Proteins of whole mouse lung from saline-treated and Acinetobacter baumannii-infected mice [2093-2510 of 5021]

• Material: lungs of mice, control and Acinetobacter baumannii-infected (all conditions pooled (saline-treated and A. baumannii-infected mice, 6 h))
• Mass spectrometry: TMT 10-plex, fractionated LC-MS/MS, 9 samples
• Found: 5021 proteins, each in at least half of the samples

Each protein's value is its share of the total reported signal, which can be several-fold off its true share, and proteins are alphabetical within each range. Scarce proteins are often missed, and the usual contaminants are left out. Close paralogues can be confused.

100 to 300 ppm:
5430402E10Rik (RIKEN cDNA 5430402E10 gene) [Q9D3N5]; Abcc1 (Multidrug resistance-associated protein 1) [O35379]; Abhd16a (Phosphatidylserine lipase ABHD16A) [Q9Z1Q2]; Acp1 (Acp1 protein) [Q561M1]; Acss2 (Acetyl-coenzyme A synthetase, cytoplasmic) [Q9QXG4]; Actr10 (Actin-related protein 10) [Q9QZB7]; Acvrl1 (Activin receptor type-1-like) [Q61288]; Adprs (ADP-ribosylhydrolase ARH3) [Q8CG72]; Afap1l1 (Actin filament-associated protein 1-like 1) [Q8BZI0]; Agfg1 (Arf-GAP domain and FG repeat-containing protein 1) [Q8K2K6]; Ahsa1 (Activator of 90 kDa heat shock protein ATPase homolog 1) [Q8BK64]; Ak1 (Adenylate kinase isoenzyme 1) [Q9R0Y5]; Akt3 (RAC-gamma serine/threonine-protein kinase) [Q9WUA6]; Ampd3 (AMP deaminase 3) [O08739]; Amph (Amphiphysin) [Q7TQF7]; Anapc1 (Anaphase-promoting complex subunit 1) [P53995].
Ap1g1 (AP-1 complex subunit gamma-1) [P22892]; Ap3m1 (AP-3 complex subunit mu-1) [Q9JKC8]; Apob (Apolipoprotein B-100) [E9Q414]; Apoc1 (Apolipoprotein C-I) [P34928]; App (Amyloid-beta precursor protein) [P12023]; Aqp1 (Aquaporin-1) [Q02013]; Arf6 (ADP-ribosylation factor 6) [P62331]; Arfgap3 (ADP-ribosylation factor GTPase-activating protein 3) [Q9D8S3]; Arhgap35 (Rho GTPase-activating protein 35) [Q91YM2]; Arhgef26 (Rho guanine nucleotide exchange factor (GEF) 26) [D3YYY8]; Arl6ip5 (PRA1 family protein 3) [Q8R5J9]; As3mt (Arsenite methyltransferase) [Q91WU5]; Aspn (Asporin) [Q99MQ4]; Asrgl1 (Isoaspartyl peptidase/L-asparaginase) [Q8C0M9]; Atox1 (Copper transport protein ATOX1) [O08997]; Atp5f1e (ATP synthase F(1) complex subunit epsilon, mitochondrial) [P56382].
Atp6v0a1 (V-type proton ATPase 116 kDa subunit a 1) [Q9Z1G4]; Atp6v1c2 (V-type proton ATPase subunit C 2) [Q99L60]; Bax (Apoptosis regulator BAX) [Q07813]; C4bpa (C4b-binding protein) [P08607]; Caskin2 (Caskin-2) [Q8VHK1]; Cbx5 (Chromobox protein homolog 5) [Q61686]; Ccdc91 (Coiled-coil domain-containing protein 91) [Q9D8L5]; Cd44 (CD44 antigen) [P15379]; Cdc73 (Parafibromin) [Q8JZM7]; Cdk6 (Cyclin-dependent kinase 6) [Q64261]; Cdv3 (Protein CDV3) [Q4VAA2]; Cep170 (Centrosomal protein of 170 kDa) [Q6A065]; Chi3l1 (Chitinase-3-like protein 1) [Q61362]; Chia (Acidic mammalian chitinase) [Q91XA9]; Chmp2b (Charged multivesicular body protein 2b) [Q8BJF9]; Chordc1 (Cysteine and histidine-rich domain-containing protein 1) [Q9D1P4].
Cldn18 (Claudin-18) [P56857]; Clec3b (Tetranectin) [P43025]; Cmbl (Carboxymethylenebutenolidase homolog) [Q8R1G2]; Cog3 (Conserved oligomeric Golgi complex subunit 3) [Q8CI04]; Col4a3 (Collagen alpha-3(IV) chain) [Q9QZS0]; Cpsf1 (Cleavage and polyadenylation specificity factor subunit 1) [Q9EPU4]; Cpsf6 (Cleavage and polyadenylation specificity factor subunit 6) [Q6NVF9]; Creld1 (Protein disulfide isomerase Creld1) [Q91XD7]; Crybg3 (Beta/gamma crystallin domain-containing protein 3) [A0A338P6N4]; Csnk2a1 (Casein kinase II subunit alpha) [Q60737]; Csnk2b (Casein kinase II subunit beta) [P67871]; Ctla2a (Protein CTLA-2-alpha) [P12399]; Cux1 (Homeobox protein cut-like 1) [P53564]; Cyria (CYFIP-related Rac1 interactor A) [Q8BHZ0]; Dglucy (D-glutamate cyclase, mitochondrial) [Q8BH86]; Dhdh (Trans-1,2-dihydrobenzene-1,2-diol dehydrogenase) [Q9DBB8].
Dnaja3 (DnaJ homolog subfamily A member 3, mitochondrial) [Q99M87]; Dnaja4 (DnaJ homolog subfamily A member 4) [Q9JMC3]; Dnajb1 (DnaJ homolog subfamily B member 1) [Q9QYJ3]; Dnajc11 (DnaJ homolog subfamily C member 11) [Q5U458]; Dpm1 (Dolichol-phosphate mannosyltransferase subunit 1) [O70152]; Dpp8 (Dipeptidyl peptidase 8) [Q80YA7]; Dtna (Dystrobrevin alpha) [Q9D2N4]; Echdc1 (Ethylmalonyl-CoA decarboxylase) [Q9D9V3]; Edc4 (Enhancer of mRNA-decapping protein 4) [Q3UJB9]; Ehd3 (EH domain-containing protein 3) [Q9QXY6]; Eif4e (Eukaryotic translation initiation factor 4E) [P63073]; Eif6 (Eukaryotic translation initiation factor 6) [O55135]; Elmo2 (Engulfment and cell motility protein 2) [Q8BHL5]; Epn3 (Epsin-3) [Q91W69]; Epx (Eosinophil peroxidase) [P49290]; Erlin1 (Erlin-1) [Q91X78].
Exoc6b (Exocyst complex component 6B) [A6H5Z3]; Fas (Tumor necrosis factor receptor superfamily member 6) [P25446]; Fech (Ferrochelatase, mitochondrial) [P22315]; Fer (Tyrosine-protein kinase Fer) [P70451]; Fhl3 (Four and a half LIM domains protein 3) [Q9R059]; Fis1 (Mitochondrial fission 1 protein) [Q9CQ92]; Frg1 (Protein FRG1) [P97376]; Frmd8 (FERM domain-containing protein 8) [Q3UFK8]; G3bp2 (Ras GTPase-activating protein-binding protein 2) [P97379]; Galk2 (N-acetylgalactosamine kinase) [Q68FH4]; Galnt2 (Polypeptide N-acetylgalactosaminyltransferase 2) [Q6PB93]; Ggcx (Vitamin K-dependent gamma-carboxylase) [Q9QYC7]; Git1 (ARF GTPase-activating protein GIT1) [Q68FF6]; Glipr2 (Golgi-associated plant pathogenesis-related protein 1) [Q9CYL5]; Gmppa (Mannose-1-phosphate guanylyltransferase regulatory subunit alpha) [Q922H4]; Golga2 (Golgin subfamily A member 2) [Q921M4].
Grk2 (Beta-adrenergic receptor kinase 1) [Q99MK8]; Gsk3b (Glycogen synthase kinase-3 beta) [Q9WV60]; Gstz1 (Maleylacetoacetate isomerase) [Q9WVL0]; H1-1 (Histone H1.1) [P43275]; Hbbt1 (Beta-globin) [A8DUL0]; Hck (Tyrosine-protein kinase HCK) [P08103]; Hdac1 (Histone deacetylase 1) [O09106]; Hdhd3 (Haloacid dehalogenase-like hydrolase domain-containing protein 3) [Q9CYW4]; Hebp1 (Heme-binding protein 1) [Q9R257]; Hexb (Beta-hexosaminidase subunit beta) [P20060]; Hk2 (Hexokinase-2) [O08528]; Hk3 (Hexokinase-3) [Q3TRM8]; Hmcn1 (Hemicentin-1) [D3YXG0]; Hmgn5 (High mobility group nucleosome-binding domain-containing protein 5) [Q9JL35]; Hnrnpdl (Heterogeneous nuclear ribonucleoprotein D-like) [Q9Z130]; Htatsf1 (17S U2 SnRNP complex component HTATSF1) [Q8BGC0].
Hyal2 (Hyaluronidase-2) [O35632]; Hykk (Hydroxylysine kinase) [Q5U5V2]; Ifih1 (Interferon-induced helicase C domain-containing protein 1) [Q8R5F7]; Il1rap (Interleukin-1 receptor accessory protein) [Q61730]; Inf2 (Inverted formin-2) [Q0GNC1]; Itga9 (Integrin alpha-9) [B8JK39]; Kctd12b (Potassium channel tetramerisation domain containing 12b, isoform CRA_a) [Q8C7J6]; Kif13a (Kinesin-like protein KIF13A) [Q9EQW7]; Kif2a (Kinesin-like protein KIF2A) [P28740]; Kit (Mast/stem cell growth factor receptor Kit) [P05532]; Kpna4 (Importin subunit alpha-3) [O35343]; Lactb2 (Endoribonuclease LACTB2) [Q99KR3]; Lancl2 (LanC-like protein 2) [Q9JJK2]; Lcn2 (Neutrophil gelatinase-associated lipocalin) [P11672]; Ldlr (Low-density lipoprotein receptor) [P35951]; Lgals3bp (Galectin-3-binding protein) [Q07797].
Lifr (Leukemia inhibitory factor receptor) [P42703]; Lpin2 (Phosphatidate phosphatase LPIN2) [Q99PI5]; Lpl (Lipoprotein lipase) [P11152]; Lsm14a (Protein LSM14 homolog A) [Q8K2F8]; Lzic (Protein LZIC) [Q8K3C3]; Magoh/Magohb (Protein mago nashi homolog) [P61327]; Map1s (Microtubule-associated protein 1S) [Q8C052]; Map4k3 (Mitogen-activated protein kinase kinase kinase kinase 3) [Q99JP0]; Mapkapk2 (MAP kinase-activated protein kinase 2) [P49138]; Mbd2 (Methyl-CpG-binding domain protein 2) [Q9Z2E1]; Mbnl1/Mbnl3 (Muscleblind-like protein 1) [Q9JKP5]; Mcu (Calcium uniporter protein, mitochondrial) [Q3UMR5]; Mettl26 (Methyltransferase-like 26) [Q9DCS2]; Mgll (Monoglyceride lipase) [O35678]; Mia2 (Melanoma inhibitory activity protein 2) [Q91ZV0]; Mlycd (Malonyl-CoA decarboxylase, mitochondrial) [Q99J39].
Mrc2 (C-type mannose receptor 2) [Q64449]; Mrpl12 (Large ribosomal subunit protein bL12m) [Q9DB15]; Mrps23 (Small ribosomal subunit protein mS23) [Q8VE22]; Mrtfb (Myocardin-related transcription factor B) [P59759]; Mtmr9 (Myotubularin-related protein 9) [Q9Z2D0]; Mtx2 (Metaxin-2) [O88441]; Myl12b (Myosin regulatory light chain 12B) [Q3THE2]; Nadk2 (NAD kinase 2, mitochondrial) [Q8C5H8]; Nceh1 (Neutral cholesterol ester hydrolase 1) [Q8BLF1]; Ncf4 (Neutrophil cytosol factor 4) [P97369]; Ndufs6 (NADH dehydrogenase [ubiquinone] iron-sulfur protein 6, mitochondrial) [P52503]; Nedd4l (E3 ubiquitin-protein ligase NEDD4-like) [Q8CFI0]; Nelfb (Negative elongation factor B) [Q8C4Y3]; Nfib (Nuclear factor 1 B-type) [P97863]; Nfu1 (NFU1 iron-sulfur cluster scaffold homolog, mitochondrial) [Q9QZ23]; Npr3 (Atrial natriuretic peptide receptor 3) [P70180].
Nt5c (5'(3')-deoxyribonucleotidase, cytosolic type) [Q9JM14]; Nudt16 (U8 snoRNA-decapping enzyme) [Q6P3D0]; Papss1 (Bifunctional 3'-phosphoadenosine 5'-phosphosulfate synthase 1) [Q60967]; Pcyt2 (Ethanolamine-phosphate cytidylyltransferase) [Q922E4]; Pdhx (Pyruvate dehydrogenase protein X component, mitochondrial) [Q8BKZ9]; Pf4 (Platelet factor 4) [Q9Z126]; Pfdn5 (Prefoldin subunit 5) [Q9WU28]; Phactr4 (Phosphatase and actin regulator 4) [Q501J7]; Phf5a (PHD finger-like domain-containing protein 5A) [P83870]; Pik3c3 (Phosphatidylinositol 3-kinase catalytic subunit type 3) [Q6PF93]; Pik3cb (Phosphatidylinositol 4,5-bisphosphate 3-kinase catalytic subunit beta isoform) [Q8BTI9]; Pik3r1 (Phosphatidylinositol 3-kinase regulatory subunit alpha) [P26450]; Pitpnb (Phosphatidylinositol transfer protein beta isoform) [P53811]; Pkp4 (Plakophilin-4) [Q68FH0]; Pla2g4a (Cytosolic phospholipase A2) [P47713]; Plxnc1 (Plexin-C1) [Q9QZC2].
Plxnd1 (Plexin-D1) [Q3UH93]; Pofut2 (GDP-fucose protein O-fucosyltransferase 2) [Q8VHI3]; Ppa1 (Inorganic pyrophosphatase) [Q9D819]; Ppa2 (Inorganic pyrophosphatase 2, mitochondrial) [Q91VM9]; Ppih (Peptidyl-prolyl cis-trans isomerase H) [Q9D868]; Ppil1 (Peptidyl-prolyl cis-trans isomerase-like 1) [Q9D0W5]; Ppp4r1 (Serine/threonine-protein phosphatase 4 regulatory subunit 1) [Q8K2V1]; Ppp6c (Serine/threonine-protein phosphatase 6 catalytic subunit) [Q9CQR6]; Prdx4 (Peroxiredoxin-4) [O08807]; Prex2 (Phosphatidylinositol 3,4,5-trisphosphate-dependent Rac exchanger 2 protein) [Q3LAC4]; Prkci (Protein kinase C iota type) [Q62074]; Prmt5 (Protein arginine N-methyltransferase 5) [Q8CIG8]; Prpf3 (U4/U6 small nuclear ribonucleoprotein Prp3) [Q922U1]; Psat1 (Phosphoserine aminotransferase) [Q99K85]; Psmb6 (Proteasome subunit beta type-6) [Q60692]; Psmd8 (26S proteasome non-ATPase regulatory subunit 8) [Q9CX56].
Pxdn (Peroxidasin homolog) [Q3UQ28]; Qsox1 (Sulfhydryl oxidase 1) [Q8BND5]; Rasal2 (RAS protein activator-like 2) [D3YUS5]; Rasgrf2 (Ras-specific guanine nucleotide-releasing factor 2) [P70392]; Rbm22 (Pre-mRNA-splicing factor RBM22) [Q8BHS3]; Rbpms/Rbpms2 (RNA-binding protein with multiple splicing) [Q9WVB0]; Rcsd1 (CapZ-interacting protein) [Q3UZA1]; Rheb (GTP-binding protein Rheb) [Q921J2]; Rmdn2 (Regulator of microtubule dynamics protein 2) [Q8BSE0]; Rpl30 (Large ribosomal subunit protein eL30) [P62889]; Rps15 (Small ribosomal subunit protein uS19) [P62843]; Rps20 (Small ribosomal subunit protein uS10) [P60867]; Rps25 (Small ribosomal subunit protein eS25) [P62852]; Rtn4 (Reticulon-4) [Q99P72]; RTRAF (RNA transcription, translation and transport factor protein) [Q9CQE8]; Sap18 (Histone deacetylase complex subunit SAP18) [O55128].
Sash1 (SAM and SH3 domain-containing protein 1) [P59808]; Scamp1 (Secretory carrier-associated membrane protein 1) [Q8K021]; Scarb2 (Lysosome membrane protein 2) [O35114]; Sccpdh (Saccharopine dehydrogenase-like oxidoreductase) [Q8R127]; Scrn2 (Secernin-2) [Q8VCA8]; Sdf2l1 (Stromal cell-derived factor 2-like protein 1) [Q9ESP1]; Sfxn3 (Sideroflexin-3) [Q91V61]; Skap2 (Src kinase-associated phosphoprotein 2) [Q3UND0]; Skic2 (Superkiller complex protein 2) [Q6NZR5]; Skp1 (S-phase kinase-associated protein 1) [Q9WTX5]; Slain2 (SLAIN motif-containing protein 2) [Q8CI08]; Slc25a35 (Solute carrier family 25 member 35) [Q5SWT3]; Slc34a2 (Sodium-dependent phosphate transport protein 2B) [Q9DBP0]; Snf8 (Vacuolar-sorting protein SNF8) [Q9CZ28]; Snrpa (U1 small nuclear ribonucleoprotein A) [Q62189]; Snrpg (Small nuclear ribonucleoprotein G) [P62309].
Snx27 (Sorting nexin-27) [Q3UHD6]; Snx7 (Sorting nexin-7) [Q9CY18]; Son (Protein SON) [Q9QX47]; Sorl1 (Sortilin-related receptor) [O88307]; Spcs2 (Signal peptidase complex subunit 2) [Q9CYN2]; Spock2 (Testican-2) [Q9ER58]; Ssbp1 (Single-stranded DNA-binding protein, mitochondrial) [Q9CYR0]; Stk38l (Serine/threonine-protein kinase 38-like) [Q7TSE6]; Ston1 (Stonin-1) [Q8CDJ8]; Strn (Striatin) [O55106]; Stt3b (Dolichyl-diphosphooligosaccharide--protein glycosyltransferase subunit STT3B) [Q3TDQ1]; Stub1 (E3 ubiquitin-protein ligase CHIP) [Q9WUD1]; Supt16h (FACT complex subunit SPT16) [Q920B9]; Supv3l1 (ATP-dependent RNA helicase SUPV3L1, mitochondrial) [Q80YD1]; Tbc1d13 (TBC1 domain family member 13) [Q8R3D1]; Tbc1d15 (TBC1 domain family member 15) [Q9CXF4].
Tbc1d5 (TBC1 domain family member 5) [Q80XQ2]; Tbk1 (Serine/threonine-protein kinase TBK1) [Q9WUN2]; Tbl2 (Transducin beta-like protein 2) [Q9R099]; Tek (Angiopoietin-1 receptor) [Q02858]; Timm13 (Mitochondrial import inner membrane translocase subunit Tim13) [P62075]; Timp3 (Metalloproteinase inhibitor 3) [P39876]; Tiprl (TIP41-like protein) [Q8BH58]; Tnnc1 (Troponin C, slow skeletal and cardiac muscles) [P19123]; Tor1aip1 (Torsin-1A-interacting protein 1) [Q921T2]; Trappc3 (Trafficking protein particle complex subunit 3) [O55013]; Trip6 (Thyroid receptor-interacting protein 6) [Q9Z1Y4]; Tuba4a (Tubulin alpha-4A chain) [P68368]; U2surp (U2 snRNP-associated SURP motif-containing protein) [Q6NV83]; Uba5 (Ubiquitin-like modifier-activating enzyme 5) [Q8VE47]; Ube2k (Ubiquitin-conjugating enzyme E2 K) [P61087]; Ube2m (NEDD8-conjugating enzyme Ubc12) [P61082].
Ube2v1 (Ubiquitin-conjugating enzyme E2 variant 1) [Q9CZY3]; Ubr1 (E3 ubiquitin-protein ligase UBR1) [O70481]; Unc13d (Protein unc-13 homolog D) [B2RUP2]; Usp24 (Ubiquitin carboxyl-terminal hydrolase 24) [B1AY13]; Usp6nl (USP6 N-terminal-like protein) [Q80XC3]; Usp8 (Ubiquitin carboxyl-terminal hydrolase 8) [Q80U87]; Vcam1 (Vascular cell adhesion protein 1) [P29533]; Vps11 (Vacuolar protein sorting-associated protein 11 homolog) [Q91W86]; Vps4a (Vacuolar protein sorting-associated protein 4A) [Q8VEJ9]; Vps4b (Vacuolar protein sorting-associated protein 4B) [P46467]; Wdr47 (WD repeat-containing protein 47) [Q8CGF6]; Wipi2 (WD repeat domain phosphoinositide-interacting protein 2) [Q80W47]; Zc2hc1a (Zinc finger C2HC domain-containing protein 1A) [Q8BJH1]; Zpr1 (Zinc finger protein ZPR1) [Q62384].

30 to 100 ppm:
Abca8b (ABC-type organic anion transporter ABCA8B) [Q8K440]; Adgrl3 (Adhesion G protein-coupled receptor L3) [Q80TS3]; Adprh (ADP-ribosylhydrolase ARH1) [P54923]; Agap1 (Arf-GAP with GTPase, ANK repeat and PH domain-containing protein 1) [Q8BXK8]; Alg2 (Alpha-1,3/1,6-mannosyltransferase ALG2) [Q9DBE8]; Apbb1ip (Amyloid beta A4 precursor protein-binding family B member 1-interacting protein) [Q8R5A3]; Armt1 (Damage-control phosphatase ARMT1) [A6H630]; Atg16l1 (Autophagy-related protein 16-1) [Q8C0J2]; Bckdha (2-oxoisovalerate dehydrogenase subunit alpha, mitochondrial) [P50136]; Bclaf1 (Bcl-2-associated transcription factor 1) [Q8K019]; Casq2 (Calsequestrin-2) [O09161]; Ccdc93 (Coiled-coil domain-containing protein 93) [Q7TQK5]; Cdk11b (Cyclin-dependent kinase 11B) [P24788]; Ceacam2 (Cell adhesion molecule CEACAM2) [Q925P2]; Cfhr2 (Complement factor H-related protein) [Q8R0I8]; Chmp1b2 (Charged multivesicular body protein 1B2) [Q9CQD4]; Ckmt1 (Creatine kinase U-type, mitochondrial) [P30275]; Cnbp (CCHC-type zinc finger nucleic acid binding protein) [P53996]; Col5a1 (Collagen alpha-1(V) chain) [O88207]; Copg2 (Coatomer subunit gamma-2) [Q9QXK3]; Cox6c (Cytochrome c oxidase subunit 6C) [Q9CPQ1]; Cox7a2l (Cytochrome c oxidase subunit 7A2-like, mitochondrial) [Q99KD6]; Crnkl1 (Crooked neck-like protein 1) [P63154]; Cstb (Cystatin-B) [Q62426]; Cstf2 (Cleavage stimulation factor subunit 2) [Q8BIQ5]; Ctnnbl1 (Beta-catenin-like protein 1) [Q9CWL8]; Cul4a (Cullin-4A) [Q3TCH7]; Dgkz (Diacylglycerol kinase zeta) [Q80UP3].
Dip2b (Disco-interacting protein 2 homolog B) [Q3UH60]; Dnajc10 (DnaJ homolog subfamily C member 10) [Q9DC23]; Dynlrb1 (Dynein light chain roadblock-type 1) [P62627]; Efnb1 (Ephrin-B1) [P52795]; Eif3d (Eukaryotic translation initiation factor 3 subunit D) [O70194]; Eif4a2 (Eukaryotic initiation factor 4A-II) [P10630]; Exoc5 (Exocyst complex component 5) [Q3TPX4]; Fnta (Protein farnesyltransferase/geranylgeranyltransferase type-1 subunit alpha) [Q61239]; Frem2 (FRAS1-related extracellular matrix protein 2) [Q6NVD0]; Fryl (FRY-like transcription coactivator) [F8VQ05]; G3bp1 (Ras GTPase-activating protein-binding protein 1) [P97855]; Gclm (Glutamate--cysteine ligase regulatory subunit) [O09172]; Gfm1 (Elongation factor G, mitochondrial) [Q8K0D5]; Gimap8 (GTPase IMAP family member 8) [Q75N62]; Glrx (Glutaredoxin-1) [Q9QUH0]; Gng5 (Guanine nucleotide-binding protein G(I)/G(S)/G(O) subunit gamma-5) [Q80SZ7]; Grap (GRB2-related adapter protein) [Q9CX99]; Grk5 (G protein-coupled receptor kinase 5) [Q8VEB1]; Gsdmd (Gasdermin-D) [Q9D8T2]; Gsta1/Gsta2 (Glutathione S-transferase A1) [P13745]; H1-4 (Histone H1.4) [P43274]; H2-Ab1 (H-2 class II histocompatibility antigen, A-Q beta chain) [P06342]; Hdac2 (Histone deacetylase 2) [P70288]; Hdhd2 (Haloacid dehalogenase-like hydrolase domain-containing protein 2) [Q3UGR5]; Hectd1 (E3 ubiquitin-protein ligase HECTD1) [Q69ZR2]; Hmbs (Porphobilinogen deaminase) [P22907]; Hmox1 (Heme oxygenase 1) [P14901]; Il6st (Interleukin-6 receptor subunit beta) [Q00560].
Irak4 (Interleukin-1 receptor-associated kinase 4) [Q8R4K2]; Itgb5 (Integrin beta-5) [O70309]; Kdm1a (Lysine-specific histone demethylase 1A) [Q6ZQ88]; Kras (GTPase KRas) [P32883]; Mapre3 (Microtubule-associated protein RP/EB family member 3) [Q6PER3]; Marcks (Myristoylated alanine-rich C-kinase substrate) [P26645]; Mark2 (Serine/threonine-protein kinase MARK2) [Q05512]; Megf6 (Multiple epidermal growth factor-like domains protein 6) [Q80V70]; Mfap4 (Microfibril-associated glycoprotein 4) [Q9D1H9]; Mindy1 (Ubiquitin carboxyl-terminal hydrolase MINDY-1) [Q76LS9]; Mob1a/Mob1b (MOB kinase activator 1A) [Q921Y0]; Mtcl2 (Microtubule cross-linking factor 2) [E1U8D0]; Mtfr1l (Mitochondrial fission regulator 1-like) [Q9CWE0]; Mtmr12 (Myotubularin-related protein 12) [Q80TA6]; Mup11/Mup18/Mup6 (Major urinary protein 11) [P04938]; Myl3 (Myosin light chain 3) [P09542]; Nae1 (NEDD8-activating enzyme E1 regulatory subunit) [Q8VBW6]; Nagk (N-acetyl-D-glucosamine kinase) [Q9QZ08]; Nbeal1 (Neurobeachin-like 1) [E9PYP2]; Nbeal2 (Neurobeachin-like protein 2) [Q6ZQA0]; Ndufab1 (Acyl carrier protein, mitochondrial) [Q9CR21]; Ndufb4 (NADH dehydrogenase [ubiquinone] 1 beta subcomplex subunit 4) [Q9CQC7]; Necap2 (Adaptin ear-binding coat-associated protein 2) [Q9D1J1]; Nf1 (Neurofibromin) [Q04690]; Nfkb2 (Nuclear factor NF-kappa-B p100 subunit) [Q9WTK5]; Nufip2 (FMR1-interacting protein NUFIP2) [Q5F2E7]; Nup214 (Nuclear pore complex protein Nup214) [Q80U93]; Obscn (Obscurin) [A2AAJ9].
Olfml3 (Olfactomedin-like protein 3) [Q8BK62]; Osbpl9 (Oxysterol-binding protein-related protein 9) [A2A8Z1]; P4ha1 (Prolyl 4-hydroxylase subunit alpha-1) [Q60715]; Papola (Poly(A) polymerase alpha) [Q61183]; Pcnp (PEST proteolytic signal-containing nuclear protein) [Q6P8I4]; Pdap1 (28 kDa heat- and acid-stable phosphoprotein) [Q3UHX2]; Pin1 (Peptidyl-prolyl cis-trans isomerase NIMA-interacting 1) [Q9QUR7]; Plekho2 (Pleckstrin homology domain-containing family O member 2) [Q8K124]; Pmpca (Mitochondrial-processing peptidase subunit alpha) [Q9DC61]; Pnkp (Bifunctional polynucleotide phosphatase/kinase) [Q9JLV6]; Ppif (Peptidyl-prolyl cis-trans isomerase F, mitochondrial) [Q99KR7]; Ppp1r18 (Phostensin) [Q8BQ30]; Ppp1r2 (Protein phosphatase inhibitor 2) [Q9DCL8]; Prkce (Protein kinase C epsilon type) [P16054]; Prpf31 (U4/U6 small nuclear ribonucleoprotein Prp31) [Q8CCF0]; Psme3ip1 (PSME3-interacting protein) [Q91WE2]; Psmf1 (Proteasome inhibitor PI31 subunit) [Q8BHL8]; Ptgr2 (Prostaglandin reductase 2) [Q8VDQ1]; Rab3d (Ras-related protein Rab-3D) [P35276]; Rab3gap2 (Rab3 GTPase-activating protein non-catalytic subunit) [Q8BMG7]; Rad21 (Double-strand-break repair protein rad21 homolog) [Q61550]; Radil (Ras-associating and dilute domain-containing protein) [Q69Z89]; Ralgapb (Ral GTPase-activating protein subunit beta) [Q8BQZ4]; Rbm12 (RNA-binding protein 12) [Q8R4X3]; Rcn3 (Reticulocalbin-3) [Q8BH97]; Ripk1 (Receptor-interacting serine/threonine-protein kinase 1) [Q60855]; Rmdn3 (Regulator of microtubule dynamics protein 3) [Q3UJU9]; Rnf214 (RING finger protein 214) [Q8BFU3].
Rp2 (Protein XRP2) [Q9EPK2]; Rpe (Ribulose-phosphate 3-epimerase) [Q8VEE0]; Rpl27a (Large ribosomal subunit protein uL15) [P14115]; Rpl32 (Large ribosomal subunit protein eL32) [P62911]; Rtkn2 (Rhotekin-2) [Q14B46]; S100a6 (Protein S100-A6) [P14069]; Sar1b (Small COPII coat GTPase SAR1B) [Q9CQC9]; Scrn1 (Secernin-1) [Q9CZC8]; Sec24a (Protein transport protein Sec24A) [Q3U2P1]; Sf3a2 (Splicing factor 3A subunit 2) [Q62203]; Sh3bp4 (SH3 domain-binding protein 4) [Q921I6]; Shtn1 (Shootin-1) [Q8K2Q9]; Slc12a7 (Solute carrier family 12 member 7) [Q9WVL3]; Slc16a1 (Monocarboxylate transporter 1) [P53986]; Smarce1 (SWI/SNF-related matrix-associated actin-dependent regulator of chromatin subfamily E member 1) [O54941]; Srp68 (Signal recognition particle subunit SRP68) [Q8BMA6]; Srrm2 (Serine/arginine repetitive matrix protein 2) [Q8BTI8]; Ssr4 (Translocon-associated protein subunit delta) [Q62186]; Stard13 (StAR-related lipid transfer protein 13) [Q923Q2]; Strn4 (Striatin-4) [P58404]; Stx4 (Syntaxin-4) [P70452]; Tial1 (Nucleolysin TIAR) [P70318]; Tm9sf2 (Transmembrane 9 superfamily member 2) [P58021]; Tmed10 (Transmembrane emp24 domain-containing protein 10) [Q9D1D4]; Tradd (Tumor necrosis factor receptor type 1-associated DEATH domain protein) [Q3U0V2]; Twf2 (Twinfilin-2) [Q9Z0P5]; Ubac1 (Ubiquitin-associated domain-containing protein 1) [Q8VDI7]; Ublcp1 (Ubiquitin-like domain-containing CTD phosphatase 1) [Q8BGR9].
Ufm1 (Ubiquitin-fold modifier 1) [P61961]; Umps (Uridine 5'-monophosphate synthase) [P13439]; Upp1 (Uridine phosphorylase 1) [P52624]; Usp19 (Ubiquitin carboxyl-terminal hydrolase 19) [Q3UJD6]; Vkorc1l1 (Vitamin K epoxide reductase complex subunit 1-like protein 1) [Q6TEK5]; Wwc2 (Protein WWC2) [Q6NXJ0]; Zc3h11a (Zinc finger CCCH domain-containing protein 11A) [Q6NZF1]; Zfyve21 (Zinc finger FYVE domain-containing protein 21) [Q8VCM3].